VPS25 (Vacuolar protein sorting-associated protein 25) in Arabidopsis thaliana

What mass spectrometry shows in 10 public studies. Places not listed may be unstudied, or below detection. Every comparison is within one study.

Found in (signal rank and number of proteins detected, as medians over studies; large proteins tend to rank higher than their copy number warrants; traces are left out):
  whole plant  #2900 of 8500 (2 studies, 2300 to 3600)
  leaf epidermis (Arabidopsis thaliana with Fusarium graminearum)  #2300 of 3600 (1 study)
  seedling  #3400 of 5400 (5 studies, 2300 to 3500)
  cell suspension culture  #3400 of 4800 (1 study)
  seed  #5300 of 7800 (1 study)